Title: Protein abundance in DMSO-treated human MM.1S multiple myeloma cells (1 to 388 of 6992)

MM.1S is a human multiple myeloma cell line derived from malignant plasma cells. It depends on the lymphoid transcription factors IKZF1 and IKZF3 and is widely used to test cereblon-based molecular glue degraders. These cells received only the DMSO vehicle for 18 h and serve as the untreated reference for whole-cell protein content.

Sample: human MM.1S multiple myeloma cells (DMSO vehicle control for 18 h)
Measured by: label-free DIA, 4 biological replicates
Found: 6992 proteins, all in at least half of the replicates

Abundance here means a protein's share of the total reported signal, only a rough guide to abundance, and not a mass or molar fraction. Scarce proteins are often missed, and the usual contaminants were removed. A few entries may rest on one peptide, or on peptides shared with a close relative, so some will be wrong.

rank	gene	accession	name	amount (%)
1	H2AC4/H2AC11/H2AC7/…	P04908	Histone H2A type 1-B/E	2.9
2	GAPDH	P04406	Glyceraldehyde-3-phosphate dehydrogenase	2
3	H2BC12/H2BC11/H2BC17/…	O60814	Histone H2B type 1-K	1.9
4	EEF1A1/EEF1A1P5	P68104	Elongation factor 1-alpha 1	1.6
5	TUBA1B/TUBA4A/TUBA1A/…	P68363	Tubulin alpha-1B chain	1.5
6	HSPA5	P11021	Endoplasmic reticulum chaperone BiP	0.97
7	PFN1	P07737	Profilin-1	0.91
8	HSP90AA1/HSP90AB1/HSP90AA2P/…	P07900	Heat shock protein HSP 90-alpha	0.87
9	MZB1	Q8WU39	Marginal zone B- and B1-cell-specific protein	0.83
10	ENO1	P06733	Alpha-enolase	0.81
11	HSPD1	P10809	60 kDa heat shock protein, mitochondrial	0.8
12	HSP90B1	P14625	Endoplasmin	0.79
13	TUBB4A/TUBB/TUBB4B	P04350	Tubulin beta-4A chain	0.77
14	TXNDC5	Q8NBS9	Thioredoxin domain-containing protein 5	0.76
15	LDHB	P07195	L-lactate dehydrogenase B chain	0.71
16	PGK1	P00558	Phosphoglycerate kinase 1	0.63
17	HNRNPA2B1	P22626	Heterogeneous nuclear ribonucleoproteins A2/B1	0.56
18	PRDX1	Q06830	Peroxiredoxin-1	0.54
19	NME1	P15531	Nucleoside diphosphate kinase A	0.53
20	SOD1	P00441	Superoxide dismutase [Cu-Zn]	0.51
21	TXN	P10599	Thioredoxin	0.48
22	H2BK1	A0A2R8Y619	Histone H2B type 2-K1	0.47
23	PGAM1	P18669	Phosphoglycerate mutase 1	0.47
24	YWHAE	P62258	14-3-3 protein epsilon	0.46
25	TRAP1	Q12931	Heat shock protein 75 kDa, mitochondrial	0.46
26	GSTP1	P09211	Glutathione S-transferase P	0.44
27	CFL1/CFL2	P23528	Cofilin-1	0.43
28	PTMA	P06454	Prothymosin alpha	0.43
29	EEF2	P13639	Elongation factor 2	0.42
30	S100A11	P31949	Protein S100-A11	0.41
31	CALM1/CALM2/CALM3	P0DP23	Calmodulin-1	0.39
32	UCHL1	P09936	Ubiquitin carboxyl-terminal hydrolase isozyme L1	0.38
33	TUBA3C/TUBA3D/TUBA1B/…	P0DPH7	Tubulin alpha-3C chain	0.37
34	PDIA3	P30101	Protein disulfide-isomerase A3	0.37
35	LCP1	P13796	Plastin-2	0.36
36	PDIA6	Q15084	Protein disulfide-isomerase A6	0.36
37	MIF	P14174	Macrophage migration inhibitory factor	0.36
38	P4HB	P07237	Protein disulfide-isomerase	0.35
39	RPS27A	P62979	Ubiquitin-ribosomal protein eS31 fusion protein	0.33
40	HSPE1	P61604	10 kDa heat shock protein, mitochondrial	0.33
41	RPLP1	P05386	Large ribosomal subunit protein P1	0.32
42	ATP5F1A	P25705	ATP synthase F(1) complex subunit alpha, mitochondrial	0.31
43	RPSA/RPSA2	P08865	Small ribosomal subunit protein uS2	0.31
44	TPM3/TPM2/TPM1/…	P06753	Tropomyosin alpha-3 chain	0.31
45	RPL19	P84098	Large ribosomal subunit protein eL19	0.31
46	PCBP1	Q15365	Poly(rC)-binding protein 1	0.3
47	HNRNPAB	D6R9P3	Heterogeneous nuclear ribonucleoprotein A/B	0.29
48	YBX3/YBX1	P16989	Y-box-binding protein 3	0.29
49	NCL	P19338	Nucleolin	0.29
50	ARHGDIA	P52565	Rho GDP-dissociation inhibitor 1	0.28
51	DBI	P07108	Acyl-CoA-binding protein	0.28
52	RAN	P62826	GTP-binding nuclear protein Ran	0.28
53	TPI1	P60174	Triosephosphate isomerase	0.26
54	EZR/MSN/RDX	P15311	Ezrin	0.26
55	H2BC11/H2BC17/H2BC3/…	P06899	Histone H2B type 1-J	0.26
56	MDH2	P40926	Malate dehydrogenase, mitochondrial	0.25
57	HNRNPK	P61978	Heterogeneous nuclear ribonucleoprotein K	0.25
58	MDH1	P40925	Malate dehydrogenase, cytoplasmic	0.24
59	HSPA9	P38646	Stress-70 protein, mitochondrial	0.24
60	RPL12	P30050	Large ribosomal subunit protein uL11	0.24
61	RPS8	P62241	Small ribosomal subunit protein eS8	0.24
62	EIF5A/EIF5A2/EIF5AL1	P63241	Eukaryotic translation initiation factor 5A-1	0.23
63	PPIB	P23284	Peptidyl-prolyl cis-trans isomerase B	0.23
64	RPS18	P62269	Small ribosomal subunit protein uS13	0.22
65	RPL27A	P46776	Large ribosomal subunit protein uL15	0.21
66	ARHGDIB	P52566	Rho GDP-dissociation inhibitor 2	0.21
67	CLIC1	O00299	Chloride intracellular channel protein 1	0.21
68	RPLP2	P05387	Large ribosomal subunit protein P2	0.21
69	CNDP2	Q96KP4	Cytosolic non-specific dipeptidase	0.21
70	DPYSL2	Q16555	Dihydropyrimidinase-related protein 2	0.21
71	MYL6	P60660	Myosin light polypeptide 6	0.21
72	DDT/DDTL	P30046	D-dopachrome decarboxylase	0.2
73	RPL18	Q07020	Large ribosomal subunit protein eL18	0.19
74	GPI	P06744	Glucose-6-phosphate isomerase	0.19
75	NONO	Q15233	Non-POU domain-containing octamer-binding protein	0.18
76	CSTB	P04080	Cystatin-B	0.18
77	SRSF3	P84103	Serine/arginine-rich splicing factor 3	0.18
78	HNRNPA3	P51991	Heterogeneous nuclear ribonucleoprotein A3	0.18
79	RPS12	P25398	Small ribosomal subunit protein eS12	0.18
80	RPL22	P35268	Large ribosomal subunit protein eL22	0.17
81	FABP5	Q01469	Fatty acid-binding protein 5	0.17
82	TAGLN2	P37802	Transgelin-2	0.17
83	CHMP4B	Q9H444	Charged multivesicular body protein 4b	0.17
84	EEF1B2	P24534	Elongation factor 1-beta	0.17
85	TMSB4X	P62328	Thymosin beta-4	0.16
86	RPS21	P63220	Small ribosomal subunit protein eS21	0.16
87	ACTR2	P61160	Actin-related protein 2	0.16
88	HINT1	P49773	Adenosine 5'-monophosphoramidase HINT1	0.16
89	TUFM	P49411	Elongation factor Tu, mitochondrial	0.16
90	RPL3	P39023	Large ribosomal subunit protein uL3	0.16
91	PDIA4	P13667	Protein disulfide-isomerase A4	0.15
92	YWHAZ	P63104	14-3-3 protein zeta/delta	0.15
93	RPL29	P47914	Large ribosomal subunit protein eL29	0.15
94	RPL11	P62913	Large ribosomal subunit protein uL5	0.15
95	STIP1	P31948	Stress-induced-phosphoprotein 1	0.15
96	H2AZ1/H2AZ2	P0C0S5	Histone H2A.Z	0.15
97	DDX5	P17844	Probable ATP-dependent RNA helicase DDX5	0.15
98	PAICS	P22234	Bifunctional phosphoribosylaminoimidazole carboxylase/phosphoribosylaminoimidazole succinocarboxamide synthetase	0.15
99	EEF1G	P26641	Elongation factor 1-gamma	0.15
100	MYH9	P35579	Myosin-9	0.15
101	SUB1	P53999	Activated RNA polymerase II transcriptional coactivator p15	0.14
102	RPL4	P36578	Large ribosomal subunit protein uL4	0.14
103	RPL13	P26373	Large ribosomal subunit protein eL13	0.14
104	EIF4A1	P60842	Eukaryotic initiation factor 4A-I	0.14
105	PSME1	Q06323	Proteasome activator complex subunit 1	0.14
106	HMGB1/HMGB1P1	P09429	High mobility group protein B1	0.14
107	PARK7	Q99497	Parkinson disease protein 7	0.14
108	RPL5	P46777	Large ribosomal subunit protein uL18	0.14
109	ANXA6	P08133	Annexin A6	0.14
110	FKBP2	P26885	Peptidyl-prolyl cis-trans isomerase FKBP2	0.14
111	FH	P07954	Fumarate hydratase, mitochondrial	0.14
112	COX17	Q14061	Cytochrome c oxidase copper chaperone	0.14
113	HYOU1	Q9Y4L1	Hypoxia up-regulated protein 1	0.13
114	LGALS1	P09382	Galectin-1	0.13
115	STMN1	P16949	Stathmin	0.13
116	DDX39A	O00148	ATP-dependent RNA helicase DDX39A	0.13
117	RPS28	P62857	Small ribosomal subunit protein eS28	0.13
118	PRDX3	P30048	Thioredoxin-dependent peroxide reductase, mitochondrial	0.13
119	RPL27	P61353	Large ribosomal subunit protein eL27	0.13
120	FAU	P62861	Ubiquitin-like FUBI-ribosomal protein eS30 fusion protein	0.13
121	PARP1	P09874	Poly [ADP-ribose] polymerase 1	0.13
122	YWHAG	P61981	14-3-3 protein gamma	0.13
123	H1-4/H1-3/H1-2	P10412	Histone H1.4	0.13
124	TKT	P29401	Transketolase	0.13
125	CAP1	Q01518	Adenylyl cyclase-associated protein 1	0.13
126	RPL7A	P62424	Large ribosomal subunit protein eL8	0.13
127	YWHAB	P31946	14-3-3 protein beta/alpha	0.13
128	SFPQ	P23246	Splicing factor, proline- and glutamine-rich	0.12
129	PPA1	Q15181	Inorganic pyrophosphatase	0.12
130	RPS14	P62263	Small ribosomal subunit protein uS11	0.12
131	PRKCSH	P14314	Glucosidase 2 subunit beta	0.12
132	RPS6	P62753	Small ribosomal subunit protein eS6	0.12
133	RPS3	P23396	Small ribosomal subunit protein uS3	0.12
134	PRDX5	P30044	Peroxiredoxin-5, mitochondrial	0.12
135	HNRNPM	P52272	Heterogeneous nuclear ribonucleoprotein M	0.12
136	TALDO1	P37837	Transaldolase	0.12
137	RPS17	P08708	Small ribosomal subunit protein eS17	0.12
138	RACK1	P63244	Small ribosomal subunit protein RACK1	0.12
139	NME2/NME2P1	P22392	Nucleoside diphosphate kinase B	0.12
140	RPL7	P18124	Large ribosomal subunit protein uL30	0.12
141	CLTC	Q00610	Clathrin heavy chain 1	0.12
142	PRDX6	P30041	Peroxiredoxin-6	0.12
143	MYL12B/MYL12A	O14950	Myosin regulatory light chain 12B	0.12
144	RBMX/RBMXL2	P38159	RNA-binding motif protein, X chromosome	0.11
145	SNRPD3	P62318	Small nuclear ribonucleoprotein Sm D3	0.11
146	UBA1	P22314	Ubiquitin-like modifier-activating enzyme 1	0.11
147	RPL13A/RPL13AP3	P40429	Large ribosomal subunit protein uL13	0.11
148	PCNA	P12004	Proliferating cell nuclear antigen	0.11
149	NHERF1	O14745	Na(+)/H(+) exchange regulatory cofactor NHE-RF1	0.11
150	RPS13	P62277	Small ribosomal subunit protein uS15	0.11
151	CACYBP	Q9HB71	Calcyclin-binding protein	0.11
152	VPS26A	O75436	Vacuolar protein sorting-associated protein 26A	0.11
153	RPS4X/RPS4Y2	P62701	Small ribosomal subunit protein eS4, X isoform	0.11
154	RPL31	P62899	Large ribosomal subunit protein eL31	0.11
155	RPS7	P62081	Small ribosomal subunit protein eS7	0.11
156	VARS1	P26640	Valine--tRNA ligase	0.11
157	SRSF1	Q07955	Serine/arginine-rich splicing factor 1	0.11
158	RPS5	P46782	Small ribosomal subunit protein uS7	0.11
159	GSTO1	P78417	Glutathione S-transferase omega-1	0.11
160	PGD	P52209	6-phosphogluconate dehydrogenase, decarboxylating	0.11
161	RPL36	Q9Y3U8	Large ribosomal subunit protein eL36	0.11
162	KHSRP	Q92945	Far upstream element-binding protein 2	0.11
163	HCLS1	P14317	Hematopoietic lineage cell-specific protein	0.11
164	RPS19	P39019	Small ribosomal subunit protein eS19	0.11
165	NACA	Q13765	Nascent polypeptide-associated complex subunit alpha	0.1
166	RPL15	P61313	Large ribosomal subunit protein eL15	0.1
167	GDI2	P50395	Rab GDP dissociation inhibitor beta	0.1
168	RPS2	P15880	Small ribosomal subunit protein uS5	0.1
169	ANP32A/ANP32CP	P39687	Acidic leucine-rich nuclear phosphoprotein 32 family member A	0.1
170	PA2G4	Q9UQ80	Proliferation-associated protein 2G4	0.1
171	RPL6	Q02878	Large ribosomal subunit protein eL6	0.1
172	LRPPRC	P42704	Leucine-rich PPR motif-containing protein, mitochondrial	0.1
173	ANXA2P2/ANXA2	A6NMY6	Putative annexin A2-like protein	0.1
174	RPS3A	P61247	Small ribosomal subunit protein eS1	0.099
175	JCHAIN	P01591	Immunoglobulin J chain	0.099
176	EPRS1	P07814	Bifunctional glutamate/proline--tRNA ligase	0.098
177	FUS/TAF15	P35637	RNA-binding protein FUS	0.098
178	SUMO3/SUMO2/SUMO4	P55854	Small ubiquitin-related modifier 3	0.098
179	SETSIP/SET	P0DME0	Protein SETSIP	0.096
180	HNRNPF	P52597	Heterogeneous nuclear ribonucleoprotein F	0.095
181	NSFL1C	Q9UNZ2	NSFL1 cofactor p47	0.093
182	RPS26	P62854	Small ribosomal subunit protein eS26	0.093
183	RPS9	P46781	Small ribosomal subunit protein uS4	0.093
184	RPL30	P62888	Large ribosomal subunit protein eL30	0.092
185	HMGB2	P26583	High mobility group protein B2	0.092
186	ERP29	P30040	Endoplasmic reticulum resident protein 29	0.091
187	XRCC5	P13010	X-ray repair cross-complementing protein 5	0.091
188	LMNB1	P20700	Lamin-B1	0.09
189	CCT4	P50991	T-complex protein 1 subunit delta	0.089
190	RPS25	P62851	Small ribosomal subunit protein eS25	0.088
191	PRDX2	P32119	Peroxiredoxin-2	0.087
192	AHCY	P23526	Adenosylhomocysteinase	0.086
193	ACTR3	P61158	Actin-related protein 3	0.086
194	SND1	Q7KZF4	Staphylococcal nuclease domain-containing protein 1	0.086
195	SRM	P19623	Spermidine synthase	0.085
196	IDH2	P48735	Isocitrate dehydrogenase [NADP], mitochondrial	0.084
197	RPL9	P32969	Large ribosomal subunit protein uL6	0.084
198	HDGF	P51858	Hepatoma-derived growth factor	0.083
199	CCT8	P50990	T-complex protein 1 subunit theta	0.083
200	RPS15A	P62244	Small ribosomal subunit protein uS8	0.083
201	UBE2N	P61088	Ubiquitin-conjugating enzyme E2 N	0.082
202	ILF3/STRBP	Q12906	Interleukin enhancer-binding factor 3	0.082
203	RPL8	P62917	Large ribosomal subunit protein uL2	0.082
204	ARF3/ARF1	P61204	ADP-ribosylation factor 3	0.082
205	RPS16	P62249	Small ribosomal subunit protein uS9	0.081
206	RPS20	P60866	Small ribosomal subunit protein uS10	0.081
207	KPNB1	Q14974	Importin subunit beta-1	0.081
208	AKR1B1	P15121	Aldo-keto reductase family 1 member B1	0.081
209	PHB2	Q99623	Prohibitin-2	0.081
210	RANBP1	P43487	Ran-specific GTPase-activating protein	0.08
211	RPL26/RPL26L1	P61254	Large ribosomal subunit protein uL24	0.08
212	RPL28	P46779	Large ribosomal subunit protein eL28	0.08
213	RAC2/RAC3/RAC1	P15153	Ras-related C3 botulinum toxin substrate 2	0.08
214	C1QBP	Q07021	Complement component 1 Q subcomponent-binding protein, mitochondrial	0.079
215	SNU13	P55769	NHP2-like protein 1	0.079
216	RRBP1	Q9P2E9	Ribosome-binding protein 1	0.079
217	EIF6	P56537	Eukaryotic translation initiation factor 6	0.078
218	PTGES3	Q15185	Prostaglandin E synthase 3	0.078
219	RPLP0	P05388	Large ribosomal subunit protein uL10	0.077
220	ANXA5	P08758	Annexin A5	0.077
221	PHB1	P35232	Prohibitin 1	0.077
222	SRSF2	Q01130	Serine/arginine-rich splicing factor 2	0.076
223	ALYREF	Q86V81	THO complex subunit 4	0.076
224	ATP5F1D	P30049	ATP synthase F(1) complex subunit delta, mitochondrial	0.076
225	ABCB6	Q9NP58	ATP-binding cassette sub-family B member 6	0.076
226	BANF1	O75531	Barrier-to-autointegration factor	0.076
227	KHDRBS3/KHDRBS1/KHDRBS2	O75525	KH domain-containing, RNA-binding, signal transduction-associated protein 3	0.076
228	ERH	P84090	Enhancer of rudimentary homolog	0.075
229	CALU	O43852	Calumenin	0.075
230	RPL39/RPL39P5	P62891	Large ribosomal subunit protein eL39	0.074
231	MARCKS	P29966	Myristoylated alanine-rich C-kinase substrate	0.074
232	RPL10A	P62906	Large ribosomal subunit protein uL1	0.074
233	RPS15	P62841	Small ribosomal subunit protein uS19	0.074
234	PDLIM1	O00151	PDZ and LIM domain protein 1	0.073
235	MARS1	P56192	Methionine--tRNA ligase, cytoplasmic	0.072
236	LMNA	P02545	Prelamin-A/C	0.072
237	PTBP1	P26599	Polypyrimidine tract-binding protein 1	0.072
238	RPL10	P27635	Large ribosomal subunit protein uL16	0.072
239	ARPC5	O15511	Actin-related protein 2/3 complex subunit 5	0.071
240	FDPS	P14324	Farnesyl pyrophosphate synthase	0.071
241	G3BP1	Q13283	Ras GTPase-activating protein-binding protein 1	0.071
242	RBM39	Q14498	RNA-binding protein 39	0.071
243	CYRIB	Q9NUQ9	CYFIP-related Rac1 interactor B	0.07
244	CCT3	P49368	T-complex protein 1 subunit gamma	0.07
245	DHX9	Q08211	ATP-dependent RNA helicase A	0.07
246	ANP32B	Q92688	Acidic leucine-rich nuclear phosphoprotein 32 family member B	0.069
247	TBCA	O75347	Tubulin-specific chaperone A	0.069
248	ANP32E	Q9BTT0	Acidic leucine-rich nuclear phosphoprotein 32 family member E	0.069
249	ELOB	Q15370	Elongin-B	0.069
250	RPL23A	P62750	Large ribosomal subunit protein uL23	0.069
251	ARPC4	P59998	Actin-related protein 2/3 complex subunit 4	0.069
252	ACTBL2	Q562R1	Beta-actin-like protein 2	0.069
253	MANF	P55145	Mesencephalic astrocyte-derived neurotrophic factor	0.068
254	STOML2	Q9UJZ1	Stomatin-like protein 2, mitochondrial	0.068
255	TIMM13	Q9Y5L4	Mitochondrial import inner membrane translocase subunit Tim13	0.068
256	SRSF7	Q16629	Serine/arginine-rich splicing factor 7	0.067
257	NOP58	Q9Y2X3	Nucleolar protein 58	0.067
258	ATP5PO	P48047	ATP synthase peripheral stalk subunit OSCP, mitochondrial	0.067
259	XRCC6	P12956	X-ray repair cross-complementing protein 6	0.067
260	RPL17	P18621	Large ribosomal subunit protein uL22	0.067
261	CCT2	P78371	T-complex protein 1 subunit beta	0.065
262	CCT7	Q99832	T-complex protein 1 subunit eta	0.065
263	PSME2	Q9UL46	Proteasome activator complex subunit 2	0.065
264	BACC1	Q8IXM2	BPTF-associated chromatin complex component 1	0.065
265	ENO2	P09104	Gamma-enolase	0.064
266	CNPY2	Q9Y2B0	Protein canopy homolog 2	0.064
267	RPL18A	Q02543	Large ribosomal subunit protein eL20	0.064
268	SF3B3	Q15393	Splicing factor 3B subunit 3	0.063
269	WDR1	O75083	WD repeat-containing protein 1	0.063
270	ELAVL1	Q15717	ELAV-like protein 1	0.063
271	ATP5F1C	P36542	ATP synthase F(1) complex subunit gamma, mitochondrial	0.062
272	RPL14	P50914	Large ribosomal subunit protein eL14	0.062
273	RPS24	P62847	Small ribosomal subunit protein eS24	0.062
274	IPO5	O00410	Importin-5	0.062
275	RPS27/RPS27L	P42677	Small ribosomal subunit protein eS27	0.062
276	SSBP1	Q04837	Single-stranded DNA-binding protein, mitochondrial	0.062
277	ATIC	P31939	Bifunctional purine biosynthesis protein ATIC	0.062
278	HSD17B10	Q99714	3-hydroxyacyl-CoA dehydrogenase type-2	0.062
279	RRM2	P31350	Ribonucleoside-diphosphate reductase subunit M2	0.062
280	CAPZA1	P52907	F-actin-capping protein subunit alpha-1	0.061
281	CBX5	P45973	Chromobox protein homolog 5	0.061
282	HSPA4	P34932	Heat shock 70 kDa protein 4	0.061
283	RPL32	P62910	Large ribosomal subunit protein eL32	0.061
284	SRP14	P37108	Signal recognition particle 14 kDa protein	0.061
285	LASP1	Q14847	LIM and SH3 domain protein 1	0.06
286	EIF2S1	P05198	Eukaryotic translation initiation factor 2 subunit 1	0.06
287	MRPL12	P52815	Large ribosomal subunit protein bL12m	0.06
288	CYCS	P99999	Cytochrome c	0.06
289	DDX3X/DDX3Y	O00571	ATP-dependent RNA helicase DDX3X	0.06
290	ARPC3	O15145	Actin-related protein 2/3 complex subunit 3	0.059
291	MCM6	Q14566	DNA replication licensing factor MCM6	0.059
292	HNRNPR	O43390	Heterogeneous nuclear ribonucleoprotein R	0.059
293	RALY	Q9UKM9	RNA-binding protein Raly	0.059
294	RBBP7	Q16576	Histone-binding protein RBBP7	0.059
295	NUTF2	P61970	Nuclear transport factor 2	0.058
296	RCC2	Q9P258	Protein RCC2	0.058
297	AK2	P54819	Adenylate kinase 2, mitochondrial	0.058
298	NAP1L4	Q99733	Nucleosome assembly protein 1-like 4	0.057
299	BOLA2	Q9H3K6	BolA-like protein 2	0.057
300	MBNL1/MBNL3	Q9NR56	Muscleblind-like protein 1	0.057
301	PHGDH	O43175	D-3-phosphoglycerate dehydrogenase	0.057
302	LAP3	P28838	Cytosol aminopeptidase	0.057
303	EIF4B	P23588	Eukaryotic translation initiation factor 4B	0.056
304	SHMT2	P34897	Serine hydroxymethyltransferase, mitochondrial	0.056
305	GATD3	P0DPI2	Glutamine amidotransferase-like class 1 domain-containing protein 3, mitochondrial	0.056
306	SRP9	P49458	Signal recognition particle 9 kDa protein	0.055
307	TXNL1	O43396	Thioredoxin-like protein 1	0.055
308	ARPC1B	O15143	Actin-related protein 2/3 complex subunit 1B	0.055
309	RPL21	P46778	Large ribosomal subunit protein eL21	0.055
310	RNH1	P13489	Ribonuclease inhibitor	0.055
311	RPL35	P42766	Large ribosomal subunit protein uL29	0.054
312	GART	P22102	Trifunctional purine biosynthetic protein adenosine-3	0.054
313	CRIP1	P50238	Cysteine-rich protein 1	0.054
314	RBM3	P98179	RNA-binding protein 3	0.053
315	HINT2	Q9BX68	Adenosine 5'-monophosphoramidase HINT2	0.053
316	ILF2	Q12905	Interleukin enhancer-binding factor 2	0.053
317	DDX17	Q92841	Probable ATP-dependent RNA helicase DDX17	0.052
318	CCT5	P48643	T-complex protein 1 subunit epsilon	0.052
319	MTHFD1	P11586	C-1-tetrahydrofolate synthase, cytoplasmic	0.052
320	DAZAP1	Q96EP5	DAZ-associated protein 1	0.052
321	ST13/ST13P5	P50502	Hsc70-interacting protein	0.052
322	APRT	P07741	Adenine phosphoribosyltransferase	0.052
323	HNRNPA0	Q13151	Heterogeneous nuclear ribonucleoprotein A0	0.051
324	SDC1	P18827	Syndecan-1	0.051
325	CCT6A	P40227	T-complex protein 1 subunit zeta	0.051
326	TIMM8B	Q9Y5J9	Mitochondrial import inner membrane translocase subunit Tim8 B	0.051
327	PRPF19	Q9UMS4	Pre-mRNA-processing factor 19	0.051
328	SRSF4/SRSF6	Q08170	Serine/arginine-rich splicing factor 4	0.051
329	PDCD6IP	Q8WUM4	Programmed cell death 6-interacting protein	0.05
330	YWHAQ	P27348	14-3-3 protein theta	0.05
331	CSE1L	P55060	Exportin-2	0.05
332	EIF3C/EIF3CL	Q99613	Eukaryotic translation initiation factor 3 subunit C	0.049
333	PSMC3	P17980	26S proteasome regulatory subunit 6A	0.049
334	CTSB	P07858	Cathepsin B	0.049
335	GLO1	Q04760	Lactoylglutathione lyase	0.049
336	TMPO	P42166	Lamina-associated polypeptide 2, isoform alpha	0.049
337	HSPA1A/HSPA1B	P0DMV8	Heat shock 70 kDa protein 1A	0.049
338	HDGFL2/HDGFL3	Q7Z4V5	Hepatoma-derived growth factor-related protein 2	0.049
339	GSTK1	Q9Y2Q3	Glutathione S-transferase kappa 1	0.049
340	APEX1	P27695	DNA repair nuclease/redox regulator APEX1	0.049
341	PPP2R1A	P30153	Serine/threonine-protein phosphatase 2A 65 kDa regulatory subunit A alpha isoform	0.049
342	GARS1	P41250	Glycine--tRNA ligase	0.048
343	TUT4	Q5TAX3	Terminal uridylyltransferase 4	0.048
344	PRDX4	Q13162	Peroxiredoxin-4	0.048
345	RPL23	P62829	Large ribosomal subunit protein uL14	0.048
346	FKBP4	Q02790	Peptidyl-prolyl cis-trans isomerase FKBP4	0.048
347	NEDD8	Q15843	Ubiquitin-like protein NEDD8	0.048
348	MYDGF	Q969H8	Myeloid-derived growth factor	0.047
349	TCP1	P17987	T-complex protein 1 subunit alpha	0.047
350	SSB	P05455	Lupus La protein	0.047
351	CAPRIN1	Q14444	Caprin-1	0.047
352	NANS	Q9NR45	N-acetylneuraminate-9-phosphate synthase	0.046
353	RPL35A	P18077	Large ribosomal subunit protein eL33	0.046
354	FASN	P49327	Fatty acid synthase	0.046
355	UBE2V2	Q15819	Ubiquitin-conjugating enzyme E2 variant 2	0.046
356	GDI1	P31150	Rab GDP dissociation inhibitor alpha	0.046
357	PPP1CC/PPP1CA/PPP1CB	P36873	Serine/threonine-protein phosphatase PP1-gamma catalytic subunit	0.046
358	NAXE	Q8NCW5	NAD(P)H-hydrate epimerase	0.046
359	U2AF1	Q01081	Splicing factor U2AF 35 kDa subunit	0.045
360	RPS11	P62280	Small ribosomal subunit protein uS17	0.045
361	TRIM28	Q13263	Transcription intermediary factor 1-beta	0.045
362	SFN	P31947	14-3-3 protein sigma	0.045
363	CNTNAP4	Q9C0A0	Contactin-associated protein-like 4	0.044
364	ALDH9A1	P49189	4-trimethylaminobutyraldehyde dehydrogenase	0.044
365	DNAJB11	Q9UBS4	DnaJ homolog subfamily B member 11	0.043
366	BCCIP	Q9P287	BRCA2 and CDKN1A-interacting protein	0.043
367	BLVRA	P53004	Biliverdin reductase A	0.043
368	USP14	P54578	Ubiquitin carboxyl-terminal hydrolase 14	0.043
369	SUGP2	Q8IX01	SURP and G-patch domain-containing protein 2	0.043
370	PCBP3	P57721	Poly(rC)-binding protein 3	0.043
371	COX6B1	P14854	Cytochrome c oxidase subunit 6B1	0.043
372	LPXN	O60711	Leupaxin	0.043
373	NUDT21	O43809	Cleavage and polyadenylation specificity factor subunit 5	0.043
374	CAND1	Q86VP6	Cullin-associated NEDD8-dissociated protein 1	0.042
375	RAB25/RAB11A/RAB11B	P57735	Ras-related protein Rab-25	0.042
376	LUC7L2	Q9Y383	Putative RNA-binding protein Luc7-like 2	0.042
377	RPS23	P62266	Small ribosomal subunit protein uS12	0.042
378	PSMC5	P62195	26S proteasome regulatory subunit 8	0.042
379	RPS29	P62273	Small ribosomal subunit protein uS14	0.042
380	EDF1	O60869	Endothelial differentiation-related factor 1	0.042
381	HNRNPUL1	Q9BUJ2	Heterogeneous nuclear ribonucleoprotein U-like protein 1	0.042
382	EIF3J	O75822	Eukaryotic translation initiation factor 3 subunit J	0.042
383	NAMPT	P43490	Nicotinamide phosphoribosyltransferase	0.042
384	SAR1A	Q9NR31	Small COPII coat GTPase SAR1A	0.042
385	HNRNPUL2	Q1KMD3	Heterogeneous nuclear ribonucleoprotein U-like protein 2	0.042
386	HADHA	P40939	Trifunctional enzyme subunit alpha, mitochondrial	0.042
387	CORO1C	Q9ULV4	Coronin-1C	0.041
388	MCM7	P33993	DNA replication licensing factor MCM7	0.041

Besides histones, translation elongation factors, glycolytic enzymes and cytoskeletal proteins, the most abundant proteins include the ER chaperones BiP, endoplasmin, TXNDC5 and several protein disulfide-isomerases, along with MZB1. This profile fits an antibody-secreting plasma cell with an expanded secretory apparatus.